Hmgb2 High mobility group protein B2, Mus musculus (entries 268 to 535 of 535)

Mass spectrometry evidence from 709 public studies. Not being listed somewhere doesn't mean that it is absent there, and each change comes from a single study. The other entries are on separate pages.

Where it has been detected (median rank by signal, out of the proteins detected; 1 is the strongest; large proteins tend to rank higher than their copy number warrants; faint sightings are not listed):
mini-oocytes; #1600 of 6000 (1 study)
heart; #1300 of 4100 (27 studies, middle half 940 to 1800)
heart left ventricle; #1400 of 4600 (4 studies, 160 to 2000)
TtT/GF cells; #920 of 2000 (1 study)
bone marrow-derived macrophages (Mus musculus with Mycobacterium avium); #990 of 2100 (1 study)
germinal vesicle oocytes; #1300 of 3800 (2 studies, 400 to 2300)
adipose tissue; #1800 of 6500 (1 study)
gonadal adipose tissue; #1800 of 6400 (1 study)
muscle; #1300 of 3500 (1 study)
corpus callosum; #1500 of 4500 (1 study)
soleus muscle; #1600 of 4800 (5 studies, 770 to 2200)
muscle-tendon junction; #1300 of 3400 (1 study)
gastric epithelial cells; #1500 of 4400 (1 study)
C2C12 myotubes; #1700 of 5400 (2 studies)
podocytes; #1700 of 5500 (2 studies, 1700 to 1800)
skeletal muscle; #1400 of 3700 (9 studies, middle half 1200 to 1800)
prostate; #1300 of 3100 (2 studies, 1100 to 1600)
cerebral cortex; #1900 of 6600 (7 studies, 98 to 4100)
liver; #1700 of 5200 (67 studies, middle half 1300 to 2400)
cecal submucosal edema; #1100 of 2100 (1 study)
right ventricle; #1700 of 5000 (2 studies, 1300 to 2100)
hippocampus; #2000 of 6600 (10 studies, middle half 1300 to 2800)
thoracic aorta; #2200 of 7900 (1 study)
aorta; #1600 of 4400 (3 studies, 1300 to 1700)
left ventricle; #1700 of 4900 (3 studies, 1100 to 2000)
tibialis anterior muscle; #1100 of 1900 (2 studies, 980 to 1200)
blood plasma; #990 of 1600 (2 studies, 460 to 1500)
quadriceps muscle; #1700 of 4200 (2 studies, 1100 to 2200)
astrocytes; #2100 of 6800 (2 studies, 1500 to 2800)
heart infarct border zone; #1400 of 2900 (1 study)
flexor digitorum brevis muscle; #1100 of 1700 (1 study)
hypothalamus; #2100 of 6300 (3 studies, 760 to 2900)
cortex; #2200 of 6700 (1 study)
gastrocnemius muscle; #1800 of 4100 (3 studies, 1700 to 2200)
subcutaneous white adipose tissue; #2100 of 5900 (2 studies, 1700 to 2500)
hippocampal neurons; #2400 of 7300 (2 studies, 1400 to 3500)
cecal contents (microbial community with Mus musculus); #1200 of 1800 (1 study)
pericytes; #2100 of 5000 (1 study)
3T3-L1 adipocytes; #1600 of 3000 (1 study)
right atrium; #2200 of 5500 (2 studies, 1900 to 2500)
brain; #2400 of 6000 (23 studies, middle half 1400 to 3000)
left atrium; #2200 of 5300 (2 studies, 1900 to 2500)
brainstem; #2300 of 5000 (2 studies, 1500 to 3100)
striatum; #2900 of 7200 (4 studies, 2200 to 3400)
lung fibroblasts; #2900 of 7100 (1 study)
cortico-hippocampal neurons; #2200 of 4000 (1 study)
sperm; #2200 of 3800 (2 studies, 1600 to 2800)
reprogrammed hepatocytes; #2200 of 3800 (1 study)
cerebrospinal fluid; #1900 of 2800 (1 study)
prefrontal cortex; #2900 of 5100 (3 studies, 1900 to 4000)
spinal cord; #3000 of 5100 (2 studies, 1500 to 4500)
mammary xenograft tumor (Homo sapiens with Mus musculus); #4200 of 8100 (1 study)
thalamus; #5800 of 8800 (1 study)

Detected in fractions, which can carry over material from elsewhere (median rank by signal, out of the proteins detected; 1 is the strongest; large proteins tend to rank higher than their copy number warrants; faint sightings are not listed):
retina outer nuclear layer, outer nuclear layer; #17 of 3200 (1 study)
embryonic stem cells, nuclear extract; #25 of 3200 (2 studies, 17 to 33)
induced regulatory T cells, cell surface; #23 of 2400 (1 study)
MC38 cells, culture medium; #20 of 1800 (1 study)
embryonic stem cells, nucleus; #32 of 4200 (3 studies, 8 to 130)
bone marrow neutrophils, neutrophil extracellular traps; #38 of 4600 (1 study)
Neuro-2a cells, soluble fraction; #22 of 1300 (1 study)
embryonic stem cells, acid-extracted histones; #24 of 1200 (1 study)
early differentiated embryonic stem cells, chromatin; #49 of 4200 (1 study)
bone marrow neutrophils, neutrophil extracellular traps (Mus musculus with SFTS virus); #51 of 4200 (1 study)
embryonic stem cells, chromatin; #54 of 3400 (6 studies, 18 to 800)
epiblast stem cells, chromatin; #63 of 4000 (1 study)
bone marrow, cytoplasm; #110 of 7300 (1 study)
lung, nuclear extract; #120 of 7400 (1 study)
cortical cultures, culture medium (Mus musculus with Human alphaherpesvirus 1); #75 of 2600 (1 study)
cortical cultures, culture medium; #75 of 2500 (1 study)
MIN6 cells, extracellular vesicles; #50 of 1100 (1 study)
C2C12 cells, cytoplasm; #150 of 6900 (1 study)
retina photoreceptor segments, photoreceptor segments; #120 of 3000 (1 study)
Neuro-2a cells, insoluble fraction; #64 of 800 (1 study)
embryonic fibroblasts, chromatin gradient fraction 4; #100 of 1900 (1 study)
kidney, nuclear extract; #210 of 7200 (1 study)
stem cells, chromatin; #170 of 4300 (1 study)
bone marrow, membranes; #270 of 8500 (1 study)
pachytene/diplotene/diakinesis spermatocytes, chromatin; #160 of 2000 (1 study)
RAW264.7 cells, extracellular vesicles; #110 of 930 (1 study)
embryonic fibroblasts, chromatin gradient fraction 5; #89 of 570 (1 study)
pancreatic cancer cell lines, culture medium; #99 of 650 (1 study)
embryonic fibroblasts, culture medium; #200 of 2300 (2 studies, 36 to 370)
MH-S cells, extracellular vesicles; #300 of 4300 (1 study)
bone marrow-derived macrophages, culture medium; #160 of 1200 (1 study)
cancer-associated fibroblasts, culture medium; #280 of 3400 (1 study)
cytotoxic T cells, culture medium; #150 of 1000 (1 study)
pancreas, soluble fraction; #300 of 4000 (1 study)
B16-F10 cells, protein aggregates; #190 of 1400 (1 study)
bone marrow c-Kit+ cells, culture medium; #160 of 1000 (1 study)
embryonic stem cells, cytosol; #300 of 3300 (1 study)
liver, nuclear extract; #440 of 6500 (1 study)
brain microvessels, microvascular fragments; #520 of 9100 (1 study)
pancreatic cancer cells, culture medium; #300 of 2800 (1 study)
frontal cortex, synaptosomes; #310 of 3000 (1 study)
dental epithelium, nucleus; #260 of 2000 (1 study)
J774 macrophages, light membranes; #330 of 3100 (1 study)
pluripotent stem cells, chromatin; #460 of 5600 (1 study)
leptotene/zygotene spermatocytes, chromatin; #270 of 1700 (1 study)
blood plasma, extracellular vesicles; #280 of 1700 (2 studies, 240 to 330)
Melan-a cells, culture medium; #220 of 850 (1 study)
8661 pancreatic cancer cells, culture medium; #390 of 2600 (1 study)
embryonic stem cells, mitotic chromosomes; #440 of 3100 (1 study)
GT1-7 cells, mitochondria; #490 of 3400 (1 study)
heart left ventricle, soluble fraction; #520 of 3800 (1 study)
Renca cells, extracellular vesicles; #240 of 840 (1 study)
lung, soluble fraction; #370 of 1900 (1 study)
lung, insoluble fraction; #380 of 2000 (1 study)
brown adipocytes, mitochondria; #510 of 3200 (1 study)
iKras PDAC cells, OOPS organic phase; #490 of 2800 (1 study)
Engelbreth-Holm-Swarm sarcoma, extracellular matrix; #440 of 1600 (1 study)
GT1-7 cells, light organelle pellet; #650 of 3500 (1 study)
intestinal organoids, mitochondria; #570 of 2700 (1 study)
mesothelial cells, cytosol; #790 of 4200 (1 study)
small intestinal epithelial cells, cytosol; #930 of 4900 (1 study)
liver, pericentric heterochromatin; #610 of 2100 (1 study)
hepatic stellate cells, cytosol; #760 of 3100 (1 study)
bone marrow-derived dendritic cells, phagosomes; #650 of 2300 (1 study)
iKras PDAC cells, RNA-bound proteins (OOPS interface); #640 of 2200 (1 study)
C2C12 cells, nucleus; #1100 of 5800 (1 study)
T-cell blasts, exosomes; #900 of 3500 (1 study)
gonadal white adipocytes, culture medium; #1900 of 6900 (1 study)

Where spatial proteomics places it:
chromatin; kidney, liver, E14TG2a cells

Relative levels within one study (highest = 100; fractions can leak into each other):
blastocyst 100, morula 37, germinal vesicle oocytes 29, metaphase II oocytes 15, down to 1-cell embryo 10
left ventricle 100, right ventricle 81, left atrium 37, right atrium 35
glomerular endothelial cells 100, mesangial cells 55, podocytes 19
spleen 100, heart 49, lung 47, skeletal muscle 45, down to telencephalon 26
kidney 100, liver 58, brain 32
thymus 100, spleen 69, lung 3, kidney 1
blastocyst 100, morula 58, 8-cell embryo 44, 4-cell embryo 33, down to late 1-cell embryo 24
tendon 100, skeletal muscle 48, muscle-tendon junction 42
microglia 100, BV-2 cells 53, cultured microglia 15
cerebellum 100, hippocampus 13, cerebral cortex 9
kidney 100, liver 47, brain 40
bone marrow 100, large intestine 84, spleen 62, small intestine 47, down to brain 7
paw skin 100, dorsal root ganglion 12, sciatic nerve 9, dorsal spinal cord 2
cerebellum 100, olfactory bulb 51, septum 43, hippocampus 43, down to tectum 36
rod photoreceptors 100, retina 58, cone photoreceptors 25
fractions of 4T1 cells: small extracellular vesicles 100, large extracellular vesicles 69, 2800 g pellet 61, blebbisomes 45, down to motile vesicles 8

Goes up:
trametinib plus nintedanib (7 days) vs untreated [secreted proteins in concentrated culture supernatant of mouse 9091 pancreatic cancer cells]: 1.7-fold (n=3)
Eif4a1 knockout vs wild type [splenic B cells from Cd23-cre mice activated for 24 h on CD40L-expressing feeder cells with IL-4]: 1.5-fold (n=3)
Myc knockout vs control [splenic follicular B cells from mice, sorted and activated in culture with anti-IgM and IL-4 for 24 h]: 1.5-fold (n=3)
MYCi361 vs untreated, both activated [primary B cells from mouse lymph nodes]: 1.6-fold (n=3)
blastocyst vs full-grown oocyte [blastocysts from C57BL/6J female x PWK/PhJ male mice, cultured in vitro from 8-cell embryos vs full-grown oocytes of C57BL/6J female mice]: 4.8-fold (n=2)
LPS (48 h) vs unchallenged, wild type mice [bronchoalveolar lavage fluid of mice]: 4.9-fold
LPS (48 h) vs unchallenged, mannose receptor knockout mice [bronchoalveolar lavage fluid of mice]: 6.5-fold
lysolecithin lesion at 7 dpi vs no injection [corpus callosum of mice]: 2.3-fold (n=4)
lysolecithin lesion at 14 dpi vs no injection [corpus callosum of mice]: 2.4-fold (n=5)
EGF + bFGF vs bFGF alone (10-day culture) [astrocytes cultured from postnatal cerebral cortex of C57BL/6J mice]: 1.8-fold (n=4)
mTOR inhibitor (12 h) vs untreated [mouse E14 embryonic stem cells]: 2-fold (n=3)
day 4 neutrophils vs day 0 progenitors, control cells [neutrophils differentiated from mouse Hoxb8 cells for 4 days vs mouse Hoxb8 cell-derived progenitors, before differentiation]: 2-fold (n=3)
LPS (6 h) vs untreated [immortalized mouse macrophages (wild type)]: 1.7-fold (n=3)
LPS (6 h) vs untreated, in MARCKS knockout cells [immortalized mouse macrophages with CRISPR MARCKS knockout]: 1.7-fold (n=3)
unilateral ureteral obstruction vs sham operation [kidney of adult mice]: 23-fold (n=5)
liver-specific Uox knockout vs control [kidney of mice with hepatocyte-specific Uox deletion and control mice]: 1.5-fold (n=6)
high-fat diet, L-NAME and chronic hypoxia vs standard chow diet [left ventricle of adult mice]: 1.7-fold (n=5)
chronic hypoxia added to high-fat diet and L-NAME vs high-fat diet and L-NAME alone [left ventricle of adult mice]: 2.1-fold (n=5)
CDAHFD vs regular chow [liver of mice]: 2-fold (n=6)
CCl4 vs olive oil control [liver of male C57BL/6 mice]: 2.7-fold (n=3)
MYC-driven hepatocellular carcinoma (MYC on) vs normal liver (MYC off) [liver of LAP-tTA/tetO-MYC mice]: 4.1-fold (n=9)
hepatocyte Tsc1 knockout with RagA GTP vs wild type [livers of adult female mice after 24 h fasting]: 1.8-fold (n=4)
advanced NASH (fibrotic) vs normal [liver of mice]: 2.3-fold (n=8)
high-fat diet vs regular chow diet, 6 months [liver of Ldlr-deficient mice]: quantified only in HFD 6 months (n=6)
hepatocyte-specific Atg7 knockout vs control [cytoplasmic fraction of livers from 3-month-old C57BL/6 mice]: 2.2-fold
partial hepatectomy vs control [liver of mice]: 2-fold (n=7)
high-fat diet vs normal chow diet [liver of mice]: 1.6-fold (n=8)
LPS vs saline control [lung of adult male C57BL/6 mice]: 2.6-fold (n=3)
LPS plus insulin vs saline control [lung of adult male C57BL/6 mice]: 2.7-fold (n=3)
bleomycin vs saline, in Vcan heterozygous mice [lung tissue of mice]: 2.5-fold (n=3)
tirapazamine-resistant subline (kept in 5 µM tirapazamine) vs parental line [mouse MH22a hepatoma cells]: 1.4-fold (n=3)
monocytic MDSC vs TAM [purified monocytic myeloid-derived suppressor cells differentiated ex vivo from bone marrow of C57BL/6 mice vs ex vivo differentiated bone marrow-derived myeloid cells of C57BL/6 mice cultured in B16F0-MCSF conditioned medium]: 8.3-fold (n=3)
E17 vs E15.5 [polysome fraction from neocortex of CD-1 mice]: 6-fold (n=3)
cerulein-induced acute pancreatitis vs sham [pancreas of mice]: 3.2-fold (n=6)
IFN-γ activation vs resting [phagosomes isolated from RAW264.7 mouse macrophages]: 4.6-fold (n=3)
Pkp2 conditional knockout vs control [right ventricle of mice]: 2.5-fold (n=5)
high-fat diet, L-NAME and chronic hypoxia vs standard chow diet [right ventricle of adult mice]: 2.4-fold (n=4)
chronic hypoxia vs standard chow diet (normoxia) [right ventricle of adult mice]: 2.4-fold (n=4)
chronic hypoxia added to high-fat diet and L-NAME vs high-fat diet and L-NAME alone [right ventricle of adult mice]: 2.6-fold (n=5)
spared nerve injury vs sham surgery, 14 days after [sciatic nerve of 4-week-old female mice]: 1.9-fold (n=5)
spared nerve injury vs sham surgery, 14 days after [sciatic nerve of 4-week-old male mice]: 2.5-fold (n=6)
skin incision vs sham [skin of mice]: 1.9-fold (n=3)
smooth muscle-specific LRP1 knockout vs wild type [superior mesenteric artery of 14-week-old mice]: 2.9-fold (n=4)
corneal abrasion (18 h) vs basal, in Pax6+/- mutant mice [tears of adult male mice]: 2.9-fold (n=5)

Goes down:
low-quality vs standard-quality feeder layer, medium at 16 h [conditioned medium of lethally irradiated mouse 3T3-J2 fibroblast feeder cells]: 1.7-fold (n=3)
LPS + IL-4 stimulation vs naive [primary B cells from mouse lymph nodes, activated in culture]: 5.3-fold (n=3)
activated vs naive [primary B cells from mouse lymph nodes]: 3-fold (n=3)
LPS and IL-4 (24 h) vs naive [CD19+ B cells sorted from lymph nodes of adult C57BL/6 mice]: 2.7-fold (n=3)
anti-CD40 (40 h) vs naive [B cells purified from lymph nodes of adult C57BL/6 mice]: 1.7-fold (n=3)
anti-CD40 + IL-4 (40 h) vs naive [B cells purified from lymph nodes of adult C57BL/6 mice]: 2.5-fold (n=3)
anti-IgM (40 h) vs naive [B cells purified from lymph nodes of adult C57BL/6 mice]: 2.7-fold (n=3)
anti-IgM + anti-CD40 (40 h) vs naive [B cells purified from lymph nodes of adult C57BL/6 mice]: 3.2-fold (n=3); this study has 2 more such comparisons
Compound 27 Elovl1 inhibitor (5 days) vs vehicle [cytoplasmic fraction of bone marrow cells from INR leukemic mice co-cultured with bone marrow endothelial cells]: 1.9-fold (n=3)
leukemia with heterozygous mutant IL7R vs control pro/pre-B cells [sorted CD45-intermediate B220-intermediate IgM-negative pro- and pre-B cell precursors from bone marrow of mice]: 1.6-fold (n=3)
leukemia with homozygous mutant IL7R vs control pro/pre-B cells [sorted CD45-intermediate B220-intermediate IgM-negative pro- and pre-B cell precursors from bone marrow of mice]: 1.6-fold (n=3)
4 weeks vs 1 week of age [brain of C57BL/6J mice]: 2.7-fold (n=9)
24 h anti-CD3/CD28 activation vs resting, wild type [naive CD4 T cells sorted from lymph nodes of mice]: 1.7-fold (n=3)
CD3/CD28 activation for 24 h vs non-stimulated, empty vector [primary CD4+ T cells from mice transduced with an empty vector]: 1.7-fold (n=4)
CD3/CD28 activation for 48 h vs non-stimulated, empty vector [primary CD4+ T cells from mice transduced with an empty vector]: 2.1-fold (n=4)
CD3/CD28 stimulation for 48 h vs not stimulated, Foxk1 knockout [CD8+ T cells from wild-type mice]: 1.6-fold (n=4)
Citrobacter rodentium infection (14 days) vs uninfected, in epithelial Dhps-deleted mice [isolated colonic epithelial cells of mice]: 3.3-fold (n=3)
wild-type C. rodentium-attached cells (6 dpi) vs uninfected [EpCAM+ colonic epithelial cells sorted from distal colon of C57BL/6 mice]: 2.1-fold (n=3)
CRM12 C. rodentium-attached cells (6 dpi) vs uninfected [EpCAM+ colonic epithelial cells sorted from distal colon of C57BL/6 mice]: 1.9-fold (n=3)
C. rodentium-attached vs non-attached cells, wild-type infection at 6 dpi [EpCAM+ colonic epithelial cells sorted from distal colon of C57BL/6 mice]: 1.7-fold (n=3)
C. rodentium-attached vs non-attached cells, CRM12 infection at 6 dpi [EpCAM+ colonic epithelial cells sorted from distal colon of C57BL/6 mice]: 1.5-fold (n=3)
Lrrc58 siRNA B vs scramble siRNA [primary hepatocytes isolated from mouse liver, cultured]: 1.6-fold (n=5)
GLP-1RA vs vehicle [hypothalamus of male diet-induced obese C57BL/6J mice]: 1.8-fold (n=5)
GLP-1RA/tesaglitazar conjugate vs vehicle [hypothalamus of male diet-induced obese C57BL/6J mice]: 1.8-fold (n=5)
4 weeks vs 1 week of age [kidney of C57BL/6J mice]: 3.8-fold (n=10)
postnatal day 1 vs embryonic day 15.5, wild type [whole lenses of postnatal day 1 C57BL/6J mice vs whole lenses of embryonic day 15.5 C57BL/6J mice]: 2.1-fold (n=3)
NPLC0393 vs no NPLC0393, both with CCl4 [liver of male C57BL/6 mice]: 1.6-fold (n=3)
4 weeks vs 1 week of age [liver of C57BL/6J mice]: 4.2-fold (n=10)
p62 T352A knock-in vs p62 wild type, both with hepatocyte Atg7 knockout [cytoplasmic fraction of livers from 3-month-old C57BL/6 mice]: 1.9-fold
32 °C vs 37 °C, both in 350 mOsm/l medium [quiescent primary lung fibroblasts from mice, grown to confluence in culture]: 1.5-fold (n=2)
osmotic stress (sucrose 450 mosm/L, 24 h) vs control medium, both mock transfected [mouse embryonic fibroblast (MEF) cells]: 1.5-fold (n=5)
osmotic stress (sucrose 450 mosm/L, 24 h) vs control medium, both Bpgm knockdown [mouse embryonic fibroblast (MEF) cells]: 1.5-fold (n=5)
EVs from cytokine-treated cells vs EVs from untreated cells [small extracellular vesicles secreted by mouse MIN6 beta cells]: 24-fold (n=3)
4F mini-oocytes (day 21) vs in vivo fully grown oocytes [oocyte-like cells (mini-oocytes) induced in culture from mouse embryonic stem cells vs fully grown oocytes collected from ovaries of mice]: 1.6-fold (n=3)
8F mini-oocytes (day 21) vs in vivo fully grown oocytes [oocyte-like cells (mini-oocytes) induced in culture from mouse embryonic stem cells vs fully grown oocytes collected from ovaries of mice]: 2.3-fold (n=3)
24 h activation with anti-CD3/CD28 vs resting, young mice [naive CD4+ T cells purified from spleens of mice]: 2.4-fold (n=3)
P0 vs E17 [neocortex lysate of CD-1 mice]: 3.9-fold (n=3)
postnatal day 5 vs day 2 [oocytes isolated from mouse ovaries]: 2.3-fold (n=6)
postnatal day 10 vs day 5 [oocytes isolated from mouse ovaries]: 1.6-fold (n=6)
ERK inhibitor (24 h) vs DMSO [primary myoblasts isolated from mouse gastrocnemius muscle and expanded in culture]: 3.7-fold (n=3)
Mycobacterium abscessus infection vs uninfected [microvesicles isolated from culture medium of mouse RAW 264.7 macrophages]: 1.6-fold (n=3)
AdipoR1 knockout vs wild type [neural retina of mice]: 1.5-fold (n=6)
Rho P23H/WT retinitis pigmentosa model vs wild type [retinas of adult C57BL/6J mice]: 1.6-fold (n=8)
rd10 retinal degeneration vs wild type, both dark-reared [retina of dark-reared C57BL/6J mice at about postnatal day 37]: 1.7-fold (n=4)
rd10 retinal degeneration vs wild type [retinas of young adult C57BL/6J mice raised in the dark until P28 then in cyclic light]: 4.4-fold (n=6)
14-week-old vs 4-week-old females [sciatic nerve of C57BL/6J mice]: 2-fold (n=3)
hypoxia vs normoxia, wild type [murine T cells]: 1.7-fold (n=4)
pathogenic Th2 (TSLP + anti-GITR) vs classical Th2 polarisation, in HDAC1 knockout cells [in vitro polarised CD4+ T cells from spleen and lymph nodes of mice]: 1.3-fold (n=4)

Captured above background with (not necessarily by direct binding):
FLAG-C18ORF25 pull-down vs FLAG-GFP alone, basal state [anti-FLAG pull-downs from mouse C2C12 myotubes expressing FLAG-C18ORF25 vs anti-FLAG pull-downs from mouse C2C12 myotubes expressing FLAG-GFP]: 2.9-fold (n=4)
EdU pulse vs DMSO control, harvested immediately [streptavidin pull-downs of EdU-labelled DNA-bound proteins from murine polyomavirus-infected C57 mouse embryonic fibroblasts]: 5.9-fold (n=5)
EdU pulse-chase (2 h) vs DMSO control with 2 h chase [streptavidin pull-downs of EdU-labelled DNA-bound proteins from murine polyomavirus-infected C57 mouse embryonic fibroblasts]: 13-fold (n=5)
Klf2 pull-down vs control pull-down [nuclear extracts of mouse embryonic stem cells incubated with beads]: 4.4-fold (n=2, technical repeats)
Morc3-3xFLAG pull-down vs untagged control pull-down [anti-FLAG pull-downs from crosslinked chromatin of mouse embryonic stem cells]: 6.8-fold (n=3)
wild-type Morc3-3xFLAG rescue pull-down vs untagged control pull-down [anti-FLAG pull-downs from crosslinked chromatin of mouse embryonic stem cells]: 3-fold (n=3)
EU-labelled vs no-EU control, 0 h of NANOG degradation [EU-RNA click-chemistry pull-downs from mouse embryonic stem cells]: 4.5-fold (n=3)
EU-labelled vs no-EU control, 2 h of NANOG degradation [EU-RNA click-chemistry pull-downs from mouse embryonic stem cells]: 17-fold (n=3)
EGFP-Fis1 pull-down vs EGFP-OMP25 pull-down [anti-GFP pull-downs from mouse fibroblasts expressing EGFP-tagged bait]: 5.1-fold (n=3)
APEX2-CCNF biotinylation with biotin-phenol vs without biotin-phenol [streptavidin pull-downs from mouse N2a cells stably expressing myc-APEX2-CCNF]: 5.2-fold (n=3)
CHD1 antibody pull-down vs IgG control pull-down [anti-CHD1 pull-downs of crosslinked chromatin from mouse prostate adenocarcinoma epithelial cells vs anti-IgG pull-downs of crosslinked chromatin from mouse prostate adenocarcinoma epithelial cells]: 3.1-fold (n=2)

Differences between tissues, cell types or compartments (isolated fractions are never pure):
MoVes vs small EVs [extracellular vesicles from mouse 4T1 breast cancer cells]: 11-fold lower (n=3)
MoVes vs large EVs [extracellular vesicles from mouse 4T1 breast cancer cells]: 10-fold lower (n=3)
abscess interface vs cortex, 10 days post infection [Mus musculus]: 32-fold higher (n=2)
isolated brain endothelial cells vs full brain tissue [Mus musculus]: 52-fold higher (n=4)
cerebellum vs frontal cortex [Mus musculus]: 2.7-fold higher (n=8)
GFP-positive interneurons vs GFP-negative cells, both from sham mice [Mus musculus]: 2.2-fold higher (n=6)
dorsal spinal cord vs dorsal root ganglia [Mus musculus]: 5.7-fold lower (n=6)
kidney vs brain [Mus musculus]: 3.1-fold higher (n=2)
kidney vs brain [Mus musculus]: 2.5-fold higher (n=2)
kidney vs liver, ZT4 [Mus musculus nuclear extract]: 2.2-fold higher (n=3)
abscess vs cortex, 4 days post infection [Mus musculus]: 14-fold higher (n=3)
abscess vs cortex, 10 days post infection [Mus musculus]: 20-fold higher (n=2)
left atrium vs left ventricle [heart tissue of mice]: 2.7-fold lower (n=3)
liver vs brain [Mus musculus]: 1.8-fold higher (n=2)
lung vs kidney [Mus musculus]: 2.5-fold higher (n=3)
lung vs liver, ZT7 [Mus musculus nuclear extract]: 2.3-fold higher (n=3)
mesangial cells vs endothelial cells [Mus musculus]: 1.8-fold lower (n=5)
pDC vs cDC1 [Mus musculus]: 1.5-fold lower (n=4)
podocytes vs endothelial cells [Mus musculus]: 5.1-fold lower (n=5)
outer nuclear layer vs photoreceptor segments, in control mice [Mus musculus]: 5.8-fold higher (n=6)
right atrium vs right ventricle [heart tissue of mice]: 2.2-fold lower (n=3)
TIS vs parental cell lysate [Mus musculus T-cell blasts]: 11-fold lower (n=3)
exosomes vs parental cell lysate [Mus musculus T-cell blasts]: 12-fold lower (n=3)
TIS vs parental cell lysate [Mus musculus T-cell blasts]: 28-fold lower (n=3)
exosomes vs parental cell lysate [Mus musculus T-cell blasts]: 6.8-fold lower (n=3)
tendon vs central muscle [soleus muscle of mice, dissected into parts]: 2.1-fold higher (n=4)
tendon vs muscle-tendon junction [soleus muscle of mice, dissected into parts]: 2-fold higher (n=4)